## TG 17:1_18:2_18:3

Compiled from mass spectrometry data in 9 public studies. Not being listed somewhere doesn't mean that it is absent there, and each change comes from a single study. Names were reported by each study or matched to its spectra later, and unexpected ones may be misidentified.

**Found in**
* liver (Mus musculus) [3 studies]
* bulb (Allium sativum) [1 study]
* fruit (Fragaria x ananassa) [1 study]
* whole body (Haemonchus contortus) [1 study]
* dried blood spots (Homo sapiens) [1 study]
* blood serum (Homo sapiens) [1 study]
* adrenal gland (Mus musculus) [1 study]
* brown adipose tissue (Mus musculus) [1 study]
* testis (Mus musculus) [1 study]
* white adipose tissue (Mus musculus) [1 study]
* adipose tissue (Mus musculus) [1 study]
* inguinal adipose tissue (Mus musculus) [1 study]
* perigonadal adipose tissue (Mus musculus) [1 study]
* liver tumor (Mus musculus) [1 study]
* perigonadal white adipose tissue (Mus musculus) [1 study]
* fruit (Solanum lycopersicum) [1 study]